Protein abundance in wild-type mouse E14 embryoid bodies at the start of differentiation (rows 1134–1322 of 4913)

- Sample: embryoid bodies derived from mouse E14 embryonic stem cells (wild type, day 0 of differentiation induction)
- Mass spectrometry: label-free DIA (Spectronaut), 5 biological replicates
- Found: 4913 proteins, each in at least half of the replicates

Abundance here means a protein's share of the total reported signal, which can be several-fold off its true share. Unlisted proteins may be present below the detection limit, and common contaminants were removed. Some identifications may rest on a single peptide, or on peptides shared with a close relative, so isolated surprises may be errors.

Pgp (Glycerol-3-phosphate phosphatase) [Q8CHP8]: 110 ppm; Cbr3 (Carbonyl reductase [NADPH] 3) [Q8K354]: 110 ppm; Prkar1a (cAMP-dependent protein kinase type I-alpha regulatory subunit) [Q9DBC7]: 110 ppm; Pde12 (2',5'-phosphodiesterase 12) [Q3TIU4]: 110 ppm; Nsf (Vesicle-fusing ATPase) [P46460]: 110 ppm; Nucks1 (Nuclear ubiquitous casein and cyclin-dependent kinase substrate 1) [Q80XU3]: 110 ppm; Glod4 (Glyoxalase domain-containing protein 4) [Q9CPV4]: 110 ppm; Smu1 (WD40 repeat-containing protein SMU1) [Q3UKJ7]: 110 ppm; Copz1 (Coatomer subunit zeta-1) [P61924]: 110 ppm; Dazap1 (DAZ-associated protein 1) [Q9JII5]: 110 ppm; Wdr5 (WD repeat-containing protein 5) [P61965]: 110 ppm; Bysl (Bystin) [O54825]: 110 ppm; Nxf1 (Nuclear RNA export factor 1) [Q99JX7]: 110 ppm; Rfc5 (Replication factor C subunit 5) [Q9D0F6]: 110 ppm; Clns1a (Methylosome subunit pICln) [Q61189]: 110 ppm.
Fkbp2 (Peptidyl-prolyl cis-trans isomerase FKBP2) [P45878]: 110 ppm; Cops5 (COP9 signalosome complex subunit 5) [O35864]: 110 ppm; Slc16a1 (Monocarboxylate transporter 1) [P53986]: 110 ppm; Mylk (Myosin light chain kinase, smooth muscle) [Q6PDN3]: 110 ppm; Pml (Protein PML) [Q60953]: 110 ppm; Prpf3 (U4/U6 small nuclear ribonucleoprotein Prp3) [Q922U1]: 110 ppm; Heatr3 (HEAT repeat-containing protein 3) [Q8BQM4]: 110 ppm; Hpf1 (Histone PARylation factor 1) [Q8CFE2]: 110 ppm; Ppih (Peptidyl-prolyl cis-trans isomerase H) [Q9D868]: 110 ppm; Larp4 (La-related protein 4) [Q8BWW4]: 110 ppm; Snrnp200 (U5 small nuclear ribonucleoprotein 200 kDa helicase) [Q6P4T2]: 110 ppm; Rpl7l1 (Large ribosomal subunit protein uL30-like 1) [Q9D8M4]: 110 ppm; Huwe1 (E3 ubiquitin-protein ligase HUWE1) [Q7TMY8]: 110 ppm; Ect2 (Protein ECT2) [Q07139]: 110 ppm; Usp39 (Ubiquitin carboxyl-terminal hydrolase 39) [Q3TIX9]: 110 ppm.
Pum3 (Pumilio homolog 3) [Q8BKS9]: 110 ppm; Ddx42 (ATP-dependent RNA helicase DDX42) [Q810A7]: 110 ppm; Xylb (Xylulose kinase) [Q3TNA1]: 110 ppm; Xpo4 (Exportin-4) [Q9ESJ0]: 110 ppm; Polr2e (DNA-directed RNA polymerases I, II, and III subunit RPABC1) [Q80UW8]: 110 ppm; Rrp12 (RRP12-like protein) [Q6P5B0]: 110 ppm; Cd9 (CD9 antigen) [P40240]: 110 ppm; Kif5b (Kinesin-1 heavy chain) [Q61768]: 100 ppm; Hspa4l (Heat shock 70 kDa protein 4L) [P48722]: 100 ppm; Msn (Moesin) [P26041]: 100 ppm; Bola2 (BolA-like protein 2) [Q8BGS2]: 100 ppm; Tpr (Nucleoprotein TPR) [F6ZDS4]: 100 ppm; Trip13 (Pachytene checkpoint protein 2 homolog) [Q3UA06]: 100 ppm; Psph (Phosphoserine phosphatase) [Q99LS3]: 100 ppm; Ncapd2 (Condensin complex subunit 1) [Q8K2Z4]: 100 ppm.
Tpp2 (Tripeptidyl-peptidase 2) [Q64514]: 100 ppm; Csrp2 (Cysteine and glycine-rich protein 2) [P97314]: 100 ppm; Wdr45b (WD repeat domain phosphoinositide-interacting protein 3) [Q9CR39]: 100 ppm; Ranbp2 (E3 SUMO-protein ligase RanBP2) [Q9ERU9]: 100 ppm; Eif1b (Eukaryotic translation initiation factor 1b) [Q9CXU9]: 100 ppm; Tmed9 (Transmembrane emp24 domain-containing protein 9) [Q99KF1]: 100 ppm; Edc4 (Enhancer of mRNA-decapping protein 4) [Q3UJB9]: 100 ppm; Oxct1 (Succinyl-CoA:3-ketoacid coenzyme A transferase 1, mitochondrial) [Q9D0K2]: 100 ppm; Nisch (Nischarin) [Q80TM9]: 100 ppm; Gfm1 (Elongation factor G, mitochondrial) [Q8K0D5]: 100 ppm; Rab10 (Ras-related protein Rab-10) [P61027]: 100 ppm; Uap1l1 (UDP-N-acetylhexosamine pyrophosphorylase-like protein 1) [Q3TW96]: 100 ppm; Nif3l1 (NIF3-like protein 1) [Q9EQ80]: 100 ppm; Ubap2 (Ubiquitin-associated protein 2) [Q91VX2]: 100 ppm; Snx1 (Sorting nexin-1) [Q9WV80]: 100 ppm.
Supt4h1a/Supt4h1b (Transcription elongation factor SPT4-A) [P63271]: 100 ppm; Vbp1 (Prefoldin subunit 3) [P61759]: 100 ppm; Aldh7a1 (Alpha-aminoadipic semialdehyde dehydrogenase) [Q9DBF1]: 100 ppm; Cyrib (CYFIP-related Rac1 interactor B) [Q921M7]: 100 ppm; Gabarapl2 (Gamma-aminobutyric acid receptor-associated protein-like 2) [P60521]: 99 ppm; Sh3bgrl3 (SH3 domain-binding glutamic acid-rich-like protein 3) [Q91VW3]: 99 ppm; Luc7l2 (Putative RNA-binding protein Luc7-like 2) [Q7TNC4]: 99 ppm; Ube2c (Ubiquitin-conjugating enzyme E2 C) [Q9D1C1]: 99 ppm; G6pdx (Glucose-6-phosphate 1-dehydrogenase X) [Q00612]: 99 ppm; Copb1 (Coatomer subunit beta) [Q9JIF7]: 99 ppm; Tbcd (Tubulin-specific chaperone D) [Q8BYA0]: 98 ppm; Gstm1 (Glutathione S-transferase Mu 1) [P10649]: 98 ppm; Abcc1 (Multidrug resistance-associated protein 1) [O35379]: 98 ppm; Septin9 (Septin-9) [Q80UG5]: 98 ppm; Skt (Sickle tail protein) [A2AQ25]: 98 ppm.
Gpr55 (G-protein coupled receptor 55) [Q3UJF0]: 98 ppm; Smc3 (Structural maintenance of chromosomes protein 3) [Q9CW03]: 98 ppm; Ybx3 (Y-box-binding protein 3) [Q9JKB3]: 98 ppm; Snx5 (Sorting nexin-5) [Q9D8U8]: 98 ppm; Cstf2 (Cleavage stimulation factor subunit 2) [Q8BIQ5]: 98 ppm; Cdh1 (Cadherin-1) [P09803]: 97 ppm; Map2k1 (Dual specificity mitogen-activated protein kinase kinase 1) [P31938]: 97 ppm; Gnpnat1 (Glucosamine 6-phosphate N-acetyltransferase) [Q9JK38]: 97 ppm; Gpd2 (Glycerol-3-phosphate dehydrogenase, mitochondrial) [Q64521]: 97 ppm; Plin3 (Perilipin-3) [Q9DBG5]: 97 ppm; Rab11b (Ras-related protein Rab-11B) [P46638]: 97 ppm; Emd (Emerin) [O08579]: 97 ppm; Sh3gl1 (Endophilin-A2) [Q62419]: 97 ppm; Scpep1 (Retinoid-inducible serine carboxypeptidase) [Q920A5]: 96 ppm; Xpo7 (Exportin-7) [Q9EPK7]: 96 ppm.
Kif23 (Kinesin-like protein KIF23) [E9Q5G3]: 96 ppm; Irf2bpl (Probable E3 ubiquitin-protein ligase IRF2BPL) [Q8K3X4]: 96 ppm; Sfxn1 (Sideroflexin-1) [Q99JR1]: 96 ppm; Flnb (Filamin-B) [Q80X90]: 96 ppm; Zcchc8 (Zinc finger CCHC domain-containing protein 8) [Q9CYA6]: 96 ppm; Ap2s1 (AP-2 complex subunit sigma) [P62743]: 96 ppm; Afdn (Afadin) [Q9QZQ1]: 95 ppm; Frg1 (Protein FRG1) [P97376]: 95 ppm; Dnajc9 (DnaJ homolog subfamily C member 9) [Q91WN1]: 95 ppm; Dync1i2 (Cytoplasmic dynein 1 intermediate chain 2) [O88487]: 95 ppm; Samm50 (Sorting and assembly machinery component 50 homolog) [Q8BGH2]: 95 ppm; Hsd17b11 (Estradiol 17-beta-dehydrogenase 11) [Q9EQ06]: 95 ppm; Tpm4 (Tropomyosin alpha-4 chain) [Q6IRU2]: 95 ppm; Pfdn5 (Prefoldin subunit 5) [Q9WU28]: 94 ppm; Ubqln4 (Ubiquilin-4) [Q99NB8]: 94 ppm.
Dnm1l (Dynamin-1-like protein) [Q8K1M6]: 94 ppm; Ptrhd1 (Putative peptidyl-tRNA hydrolase PTRHD1) [D3Z4S3]: 94 ppm; Bccip (BRCA2 and CDKN1A-interacting protein) [Q9CWI3]: 94 ppm; Cops8 (COP9 signalosome complex subunit 8) [Q8VBV7]: 94 ppm; Psme2 (Proteasome activator complex subunit 2) [P97372]: 94 ppm; Commd2 (COMM domain-containing protein 2) [Q8BXC6]: 94 ppm; Nodal (Nodal) [P43021]: 94 ppm; Tsr1 (Pre-rRNA-processing protein TSR1 homolog) [Q5SWD9]: 94 ppm; Emc8 (ER membrane protein complex subunit 8) [O70378]: 93 ppm; Rab14 (Ras-related protein Rab-14) [Q91V41]: 93 ppm; Gsto1 (Glutathione S-transferase omega-1) [O09131]: 93 ppm; Cuta (Protein CutA) [Q9CQ89]: 93 ppm; Lman1 (Protein ERGIC-53) [Q9D0F3]: 93 ppm; Rala (Ras-related protein Ral-A) [P63321]: 93 ppm; Ik (Protein Red) [Q9Z1M8]: 92 ppm.
Cyfip1 (Cytoplasmic FMR1-interacting protein 1) [Q7TMB8]: 92 ppm; Twf2 (Twinfilin-2) [Q9Z0P5]: 92 ppm; Acsl1 (Long-chain-fatty-acid--CoA ligase 1) [P41216]: 92 ppm; Septin11 (Septin-11) [Q8C1B7]: 92 ppm; Chmp4b (Charged multivesicular body protein 4b) [Q9D8B3]: 92 ppm; Kank4 (KN motif and ankyrin repeat domain-containing protein 4) [Q6P9J5]: 92 ppm; Eif3m (Eukaryotic translation initiation factor 3 subunit M) [Q99JX4]: 92 ppm; Aifm1 (Apoptosis-inducing factor 1, mitochondrial) [Q9Z0X1]: 92 ppm; Pold1 (DNA polymerase delta catalytic subunit) [P52431]: 92 ppm; Rbbp7 (Histone-binding protein RBBP7) [Q60973]: 91 ppm; Ddx27 (Probable ATP-dependent RNA helicase DDX27) [Q921N6]: 91 ppm; Carm1 (Histone-arginine methyltransferase CARM1) [Q9WVG6]: 91 ppm; Plpbp (Pyridoxal phosphate homeostasis protein) [Q9Z2Y8]: 91 ppm; Colgalt1 (Procollagen galactosyltransferase 1) [Q8K297]: 91 ppm; Cdk9 (Cyclin-dependent kinase 9) [Q99J95]: 91 ppm.
Nol9 (Polynucleotide 5'-hydroxyl-kinase NOL9) [Q3TZX8]: 91 ppm; Tsn (Translin) [Q62348]: 91 ppm; Polr2b (DNA-directed RNA polymerase II subunit RPB2) [Q8CFI7]: 91 ppm; Map1s (Microtubule-associated protein 1S) [Q8C052]: 91 ppm; Pih1d1 (PIH1 domain-containing protein 1) [Q9CQJ2]: 91 ppm; Sec61a1 (Protein transport protein Sec61 subunit alpha isoform 1) [P61620]: 90 ppm; Rrp9 (U3 small nucleolar RNA-interacting protein 2) [Q91WM3]: 90 ppm; Gpx4 (Phospholipid hydroperoxide glutathione peroxidase GPX4) [O70325]: 90 ppm; Mcam (Cell surface glycoprotein MUC18) [Q8R2Y2]: 90 ppm; Ptrh2 (Peptidyl-tRNA hydrolase 2, mitochondrial) [Q8R2Y8]: 90 ppm; Gclm (Glutamate--cysteine ligase regulatory subunit) [O09172]: 90 ppm; Prpf40a (Pre-mRNA-processing factor 40 homolog A) [Q9R1C7]: 90 ppm; Fam169a (Soluble lamin-associated protein of 75 kDa) [Q5XG69]: 90 ppm; Qki (KH domain-containing RNA-binding protein QKI) [Q9QYS9]: 90 ppm; Plaa (Phospholipase A-2-activating protein) [P27612]: 90 ppm.
Rpp14 (Ribonuclease P protein subunit p14) [Q9CQH8]: 90 ppm; Rbmxl1 (RNA binding motif protein, X-linked-like-1) [Q91VM5]: 90 ppm; Rab2a (Ras-related protein Rab-2A) [P53994]: 90 ppm; RTRAF (RNA transcription, translation and transport factor protein) [Q9CQE8]: 90 ppm; Supt5h (Transcription elongation factor SPT5) [O55201]: 90 ppm; Hirip3 (HIRA-interacting protein 3) [Q8BLH7]: 90 ppm; Ccar1 (Cell division cycle and apoptosis regulator protein 1) [Q8CH18]: 90 ppm; Nqo1 (NAD(P)H dehydrogenase [quinone] 1) [Q64669]: 89 ppm; Imp3 (U3 small nucleolar ribonucleoprotein protein IMP3) [Q921Y2]: 89 ppm; Phf5a (PHD finger-like domain-containing protein 5A) [P83870]: 89 ppm; Slirp (SRA stem-loop-interacting RNA-binding protein, mitochondrial) [Q9D8T7]: 89 ppm; Rsu1 (Ras suppressor protein 1) [Q01730]: 89 ppm; Actr1b (Beta-centractin) [Q8R5C5]: 89 ppm; Pecam1 (Platelet endothelial cell adhesion molecule) [Q08481]: 89 ppm; Tra2a (Transformer-2 protein homolog alpha) [Q6PFR5]: 89 ppm.
Nipsnap1 (Protein NipSnap homolog 1) [O55125]: 89 ppm; Tpp1 (Tripeptidyl-peptidase 1) [O89023]: 89 ppm; Trim23 (E3 ubiquitin-protein ligase TRIM23) [Q8BGX0]: 89 ppm; Wbp2 (WW domain-binding protein 2) [P97765]: 89 ppm; Pmm1 (Phosphomannomutase 1) [O35621]: 89 ppm; Nmt2 (Glycylpeptide N-tetradecanoyltransferase 2) [O70311]: 89 ppm; Mov10 (Putative helicase MOV-10) [P23249]: 88 ppm; Ints1 (Integrator complex subunit 1) [Q6P4S8]: 88 ppm; Rpa2 (Replication protein A 32 kDa subunit) [Q62193]: 88 ppm; Fkbp5 (Peptidyl-prolyl cis-trans isomerase FKBP5) [Q64378]: 88 ppm; Tcaf2 (TRPM8 channel-associated factor 2) [Q921K8]: 88 ppm; Smarcb1 (SWI/SNF-related matrix-associated actin-dependent regulator of chromatin subfamily B member 1) [Q9Z0H3]: 88 ppm; Hdlbp (Vigilin) [Q8VDJ3]: 88 ppm; Ufm1 (Ubiquitin-fold modifier 1) [P61961]: 88 ppm; Eci1 (Enoyl-CoA delta isomerase 1, mitochondrial) [P42125]: 88 ppm.
Ctnnd1 (Catenin delta-1) [P30999]: 88 ppm; Rexo4 (RNA exonuclease 4) [Q6PAQ4]: 88 ppm; Snx3 (Sorting nexin-3) [O70492]: 87 ppm; Tjp2 (Tight junction protein 2) [Q9Z0U1]: 87 ppm; Insrr (Insulin receptor-related protein) [Q9WTL4]: 87 ppm; Son (Protein SON) [Q9QX47]: 87 ppm; Mpdu1 (Mannose-P-dolichol utilization defect 1 protein) [Q9R0Q9]: 87 ppm; Ap1m1 (AP-1 complex subunit mu-1) [P35585]: 87 ppm; Trappc11 (Trafficking protein particle complex subunit 11) [B2RXC1]: 87 ppm.